Title: Proteasome 20S subunit beta 1 (PSMB1) in Equus caballus [F6YYB1]

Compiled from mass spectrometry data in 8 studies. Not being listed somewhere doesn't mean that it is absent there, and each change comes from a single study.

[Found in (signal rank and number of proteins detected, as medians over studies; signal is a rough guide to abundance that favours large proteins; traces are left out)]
* seminal plasma	#220 of 550 (1 study)
* right atrium	#640 of 3900 (2 studies, 560 to 720)
* left ventricle	#670 of 3600 (2 studies, 600 to 740)
* left atrium	#620 of 3100 (3 studies, 320 to 770)
* right ventricle	#790 of 4600 (1 study)
* articular cartilage	#650 of 3000 (1 study)
* common digital extensor tendon	#780 of 3800 (1 study)
* endometrium	#590 of 2000 (1 study)
* deep digital flexor tendon	#850 of 3900 (1 study)
* superficial digital flexor tendon	#950 of 4600 (1 study)
* myofibroblasts	#830 of 3200 (1 study)